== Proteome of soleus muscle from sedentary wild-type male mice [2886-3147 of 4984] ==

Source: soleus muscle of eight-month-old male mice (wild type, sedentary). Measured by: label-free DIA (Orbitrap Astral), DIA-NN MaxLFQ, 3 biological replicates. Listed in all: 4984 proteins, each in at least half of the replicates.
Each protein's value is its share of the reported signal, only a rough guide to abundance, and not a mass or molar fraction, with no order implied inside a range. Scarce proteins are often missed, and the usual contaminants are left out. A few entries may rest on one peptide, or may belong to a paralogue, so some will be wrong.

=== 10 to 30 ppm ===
gene	name
Aars2	Alanine--tRNA ligase, mitochondrial
Abca8b	ABC-type organic anion transporter ABCA8B
Abcb1b/Abcb1a	ATP-dependent translocase ABCB1
Abcb6	ATP-binding cassette sub-family B member 6
Adam10	Disintegrin and metalloproteinase domain-containing protein 10
Ahcyl1	S-adenosylhomocysteine hydrolase-like protein 1
Aifm2	Ferroptosis suppressor protein 1
Aldh1b1	Aldehyde dehydrogenase X, mitochondrial
Aldh1l2/Aldh1l1	Mitochondrial 10-formyltetrahydrofolate dehydrogenase
Alox12	Polyunsaturated fatty acid lipoxygenase ALOX12
Ano6	Anoctamin-6
Aox1	Aldehyde oxidase 1
Ap3m1	AP-3 complex subunit mu-1
Arfgap1	ADP-ribosylation factor GTPase-activating protein 1
Arhgef1	Rho guanine nucleotide exchange factor 1
Arhgef15	Rho guanine nucleotide exchange factor 15
Armc8	Armadillo repeat-containing protein 8
Asb10	Ankyrin repeat and SOCS box protein 10
Atp13a1	Endoplasmic reticulum transmembrane helix translocase
Atp1b2	Sodium/potassium-transporting ATPase subunit beta-2
Atp6v1g1	V-type proton ATPase subunit G 1
Atp6v1h	V-type proton ATPase subunit H
Atxn2l	Ataxin-2-like protein
B2m	Beta-2-microglobulin
C2cd2	C2 domain-containing protein 2
C6	Complement component C6
C8b	Complement component C8 beta chain
C8g	Complement component C8 gamma chain
Cacng1	Voltage-dependent calcium channel gamma-1 subunit
Caskin2	Caskin-2
Cbx3	Chromobox protein homolog 3
Ccar1	Cell division cycle and apoptosis regulator protein 1
Ccdc158	Coiled-coil domain-containing protein 158
Ccdc22	Coiled-coil domain-containing protein 22
Ccpg1	Cell cycle progression protein 1
Cdk5rap3	CDK5 regulatory subunit-associated protein 3
Chchd6	MICOS complex subunit Mic25
Chkb	Choline/ethanolamine kinase
Chlsn	Cholesin
Chmp3	Charged multivesicular body protein 3
Clint1	Clathrin interactor 1
Clns1a	Methylosome subunit pICln
Cnksr1	Connector enhancer of kinase suppressor of Ras 1
Cnst	Consortin
Coasy	Bifunctional coenzyme A synthase
Commd2	COMM domain-containing protein 2
Cox16	Cytochrome c oxidase assembly protein COX16 homolog, mitochondrial
Cox7a2	Cytochrome c oxidase subunit 7A2, mitochondrial
Cpb2	Carboxypeptidase B2
Cpsf6	Cleavage and polyadenylation specificity factor subunit 6
Creld1	Protein disulfide isomerase Creld1
Crot	Peroxisomal carnitine O-octanoyltransferase
Crppa	D-ribitol-5-phosphate cytidylyltransferase
Ctsz	Cathepsin Z
Cyp20a1	Cytochrome P450 20A1
Cyp2d22	Cytochrome P450
Dad1	Dolichyl-diphosphooligosaccharide--protein glycosyltransferase subunit DAD1
Ddx42	ATP-dependent RNA helicase DDX42
Dip2a	Disco-interacting protein 2 homolog A
Dkc1	H/ACA ribonucleoprotein complex subunit DKC1
Dnajb2	DnaJ homolog subfamily B member 2
Dnase1l1	Deoxyribonuclease-1-like 1
Dock1	Dedicator of cytokinesis protein 1
Dock11/Dock9	Dedicator of cytokinesis protein 11
Dph5	Diphthine methyl ester synthase
Dpysl3	Dihydropyrimidinase-related protein 3
Dtd1	D-aminoacyl-tRNA deacylase 1
Dtd2	D-aminoacyl-tRNA deacylase 2
Edc4	Enhancer of mRNA-decapping protein 4
Eefsec	Selenocysteine-specific elongation factor
Eif2s3y	Eukaryotic translation initiation factor 2 subunit 3, Y-linked
Elmod2	ELMO domain-containing protein 2
Elp3	Elongator complex protein 3
Emc10	ER membrane protein complex subunit 10
Emc8	ER membrane protein complex subunit 8
Eng	Endoglin
Enoph1	Enolase-phosphatase E1
Erlin1	Erlin-1
Ermp1	Endoplasmic reticulum metallopeptidase 1
Exoc3	Exocyst complex component 3
Exoc6	Exocyst complex component 6
Fadd	FAS-associated death domain protein
Faf2	FAS-associated factor 2
Fam98c	Family with sequence similarity 98, member C
Fars2	Phenylalanine--tRNA ligase, mitochondrial
Fem1aa	Protein fem-1 homolog A-A
Fmc1	Protein FMC1 homolog
Fmo5	Flavin-containing monooxygenase 5
G6pdx	Glucose-6-phosphate 1-dehydrogenase X
Galk1	Galactokinase
Gapvd1	GTPase-activating protein and VPS9 domain-containing protein 1
Gdpd1	Lysophospholipase D GDPD1
Glg1	Golgi apparatus protein 1
Glrx	Glutaredoxin-1
Gnl1	Guanine nucleotide-binding protein-like 1
Gnpda2	Glucosamine-6-phosphate deaminase 2
Gpc4	Glypican-4
Gpx7	Glutathione peroxidase 7
Gstt2	Glutathione S-transferase theta-2
Gstt3	Glutathione S-transferase theta-3
Hars2	Histidine--tRNA ligase, mitochondrial
Hbs1l	HBS1-like protein
Hdac2	Histone deacetylase 2
Hdhd3	Haloacid dehalogenase-like hydrolase domain-containing protein 3
Heatr3	HEAT repeat-containing protein 3
Hlcs	Biotin--protein ligase
Hmgb3	High mobility group protein B3
Hnmt	Histamine N-methyltransferase
Hnrnph3	Heterogeneous nuclear ribonucleoprotein H3
Hpcal1	Hippocalcin-like protein 1
Hspa14	Heat shock 70 kDa protein 14
Hspbp1	Hsp70-binding protein 1
Htatip2	Protein HTATIP2
Icam2	Intercellular adhesion molecule 2
Igkv12-44	Immunoglobulin kappa variable 12-44
Igkv8-30	Immunoglobulin kappa chain variable 8-30
Iglv1	Immunoglobulin lambda variable 1
Jmy	Junction-mediating and -regulatory protein
Kctd12	BTB/POZ domain-containing protein KCTD12
Khk	Ketohexokinase
Kif21a	Kinesin-like protein KIF21A
Klc1	Kinesin light chain 1
Limd1	LIM domain-containing protein 1
Lmod1	Leiomodin-1
Lonp2	Lon protease homolog 2, peroxisomal
Lpgat1	Acyl-CoA:lysophosphatidylglycerol acyltransferase 1
Lrba	Lipopolysaccharide-responsive and beige-like anchor protein
Lrrc57	Leucine-rich repeat-containing protein 57
Lsm12	Protein LSM12
Lyrm7	Complex III assembly factor LYRM7
Man2c1	Alpha-mannosidase 2C1
Mapk8/Mapk9	Mitogen-activated protein kinase 8
Mapk9	Mitogen-activated protein kinase 9
Masp2	Mannan-binding lectin serine protease 2
Mettl26	Methyltransferase-like 26
Mfsd3	Major facilitator superfamily domain-containing protein 3
Mical1	[F-actin]-monooxygenase MICAL1
Mien1	Migration and invasion enhancer 1
Mrps18b	Small ribosomal subunit protein mS40
Myof	Myoferlin
Ndufaf6	NADH dehydrogenase (ubiquinone) complex I, assembly factor 6
Ndufaf7	Protein arginine methyltransferase NDUFAF7, mitochondrial
Neurl2	Neuralized-like protein 2
Ngly1	Peptide-N(4)-(N-acetyl-beta-glucosaminyl)asparagine amidase
Nmi	N-myc-interactor
Nmral1	NmrA-like family domain-containing protein 1
Nsun2	RNA cytosine C(5)-methyltransferase NSUN2
Nt5c3b	7-methylguanosine phosphate-specific 5'-nucleotidase
Ntmt1	N-terminal Xaa-Pro-Lys N-methyltransferase 1
Nubpl	Iron-sulfur cluster transfer protein NUBPL
Nudcd1	NudC domain-containing protein 1
Nudt12	NAD-capped RNA hydrolase NUDT12
Nup205	Nucleoporin 205
Nup214	Nuclear pore complex protein Nup214
Nup98	Nuclear pore complex protein Nup98-Nup96
Nvl	Nuclear valosin-containing protein-like
Oga	Protein O-GlcNAcase
Otulin	Ubiquitin thioesterase otulin
Pars2	Probable proline--tRNA ligase, mitochondrial
Pck2	Phosphoenolpyruvate carboxykinase [GTP], mitochondrial
Pcmtd1	Protein-L-isoaspartate O-methyltransferase domain-containing protein 1
Pcmtd2	Protein-L-isoaspartate O-methyltransferase domain-containing protein 2
Pcp4l1	Purkinje cell protein 4-like protein 1
Pde4dip	Myomegalin
Pde6d	Retinal rod rhodopsin-sensitive cGMP 3',5'-cyclic phosphodiesterase subunit delta
Pdf	Peptide deformylase, mitochondrial
Pds5b	Sister chromatid cohesion protein PDS5 homolog B
Pdxdc1	Pyridoxal-dependent decarboxylase domain-containing protein 1
Pex11b	Peroxisomal membrane protein 11B
Pex16	Peroxisomal membrane protein PEX16
Pigu	GPI-anchor transamidase component PIGU
Plbd1	Phospholipase B-like 1
Plekhf1	Pleckstrin homology domain-containing family F member 1
Plin2	Perilipin-2
Pnpla7	Patatin-like phospholipase domain-containing protein 7
Podn	Podocan
Popdc1	Popeye domain-containing protein 1
Ppig	Peptidyl-prolyl cis-trans isomerase G
Ppm1k	Protein phosphatase Mn(2+)-dependent 1K
Ppp1r12c	Protein phosphatase 1 regulatory subunit 12C
Ppp6r1	Serine/threonine-protein phosphatase 6 regulatory subunit 1
Prkaa1	5'-AMP-activated protein kinase catalytic subunit alpha-1
Prmt9	Protein arginine N-methyltransferase 9
Ptbp2	Polypyrimidine tract-binding protein 2
Q9CRC3	UPF0235 protein C15orf40 homolog
Qsox1	Sulfhydryl oxidase 1
Rab33b	Ras-related protein Rab-33B
Rabggtb	Geranylgeranyl transferase type-2 subunit beta
Ralb	Ras-related protein Ral-B
Rangap1	Ran GTPase-activating protein 1
Rbbp9	Serine hydrolase RBBP9
Rbm25	RNA-binding protein 25
Rbms1	RNA-binding motif, single-stranded-interacting protein 1
Rcbtb2	RCC1 and BTB domain-containing protein 2
Rcn2	Reticulocalbin-2
Rdh13	Retinol dehydrogenase 13
Rida	2-iminobutanoate/2-iminopropanoate deaminase
Rmnd1	Required for meiotic nuclear division protein 1 homolog
Rps6ka5	Ribosomal protein S6 kinase alpha-5
Rps6kb2	Ribosomal protein S6 kinase beta-2
Rrp8	Ribosomal RNA-processing protein 8
Rsl1d1	Ribosomal L1 domain-containing protein 1
Safb	Scaffold attachment factor B1
Samd4b	Protein Smaug homolog 2
Sbf1	Myotubularin-related protein 5
Scamp1	Secretory carrier-associated membrane protein 1
Sec16a	Protein transport protein Sec16A
Serpinb9	Leukocyte elastase inhibitor
Serpine2	Glia-derived nexin
Sf3a3	Splicing factor 3A subunit 3
Slc16a3	Monocarboxylate transporter 4
Slc25a16	Solute carrier family 25 member 16
Slc25a24	Mitochondrial adenyl nucleotide antiporter SLC25A24
Slc25a32	Solute carrier family 25 member 32
Slc29a1	Equilibrative nucleoside transporter 1
Slc41a3	Solute carrier family 41 member 3
Smc1a	Structural maintenance of chromosomes protein 1A
Snca	Alpha-synuclein
Snrpa1	U2 small nuclear ribonucleoprotein A'
Snx1	Sorting nexin-1
Snx9	Sorting nexin-9
Spcs2	Signal peptidase complex subunit 2
Src/Yes1	Proto-oncogene tyrosine-protein kinase Src
Srm	Spermidine synthase
Srrm2	Serine/arginine repetitive matrix protein 2
Srsf4	Serine/arginine-rich splicing factor 4
Strip1	Striatin-interacting protein 1
Stx17	Syntaxin-17
Stxbp1	Syntaxin-binding protein 1
Syap1	Synapse-associated protein 1
Syne2	Nesprin-2
Syvn1	E3 ubiquitin-protein ligase synoviolin
Tbc1d17	TBC1 domain family member 17
Tcea1	Transcription elongation factor A protein 1
Tdrd3	Tudor domain-containing protein 3
Tead1	Transcriptional enhancer factor TEF-1
Tex264	Testis-expressed protein 264 homolog
Tia1/Tial1	Cytotoxic granule associated RNA binding protein TIA1
Timm23	Mitochondrial import inner membrane translocase subunit Tim23
Tm9sf4	Transmembrane 9 superfamily member 4
Tmem201	Transmembrane protein 201
Tmod3	Tropomodulin-3
Tnks1bp1	182 kDa tankyrase-1-binding protein
Tnpo3	Transportin-3
Tpd52l1	Tumor protein D53
Trafd1	TRAF-type zinc finger domain-containing protein 1
Trappc11	Trafficking protein particle complex subunit 11
Trappc13	Trafficking protein particle complex subunit 13
Trir	Telomerase RNA component interacting RNase
Trmt10c	tRNA methyltransferase 10 homolog C
Txndc9	Thioredoxin domain-containing protein 9
Ube2f	NEDD8-conjugating enzyme UBE2F
Ubfd1	Ubiquitin domain-containing protein UBFD1
Vac14	Protein VAC14 homolog
Vasp	Vasodilator-stimulated phosphoprotein
Vmp1	Vacuole membrane protein 1
Vti1b	Vesicle transport through interaction with t-SNAREs homolog 1B
Yars2	Tyrosine--tRNA ligase, mitochondrial
Zbtb8os	Protein archease
Zc3h15	Zinc finger CCCH domain-containing protein 15
Zc3h4	Zinc finger CCCH domain-containing protein 4
Zer1	Protein zer-1 homolog